Title: Large ribosomal subunit protein eL8 (rpl8) in Schizosaccharomyces pombe

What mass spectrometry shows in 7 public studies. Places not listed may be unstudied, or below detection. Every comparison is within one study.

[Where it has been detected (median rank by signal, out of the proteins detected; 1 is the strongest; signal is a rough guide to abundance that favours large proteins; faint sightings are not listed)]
* cultured cells [no. 57 of 1800 (4 studies, 37 to 320)]

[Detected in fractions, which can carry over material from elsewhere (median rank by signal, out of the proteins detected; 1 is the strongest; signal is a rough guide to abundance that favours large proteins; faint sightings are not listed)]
* cultured cells, culture medium [no. 68 of 2800 (1 study)]

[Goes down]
* phosphate-free medium for 4 h vs before starvation, in Schizosaccharomyces pombe whole-cell lysates: 1.5x
* phosphate-free medium for 8 h vs before starvation, in Schizosaccharomyces pombe whole-cell lysates: 2.8x
* phosphate-free medium for 12 h vs before starvation, in Schizosaccharomyces pombe whole-cell lysates: 3.6x
* phosphate-free medium for 24 h vs before starvation, in Schizosaccharomyces pombe whole-cell lysates: 4.5x
* phosphate starvation for 12 h vs phosphate-replete medium, in culture medium of Schizosaccharomyces pombe cells grown in defined synthetic medium for 12 h: 1.8x (n=3)

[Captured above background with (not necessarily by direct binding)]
* Hap2-GFP pull-down vs untagged control, in anti-GFP pull-downs from fission yeast cells: 2.5x (n=3)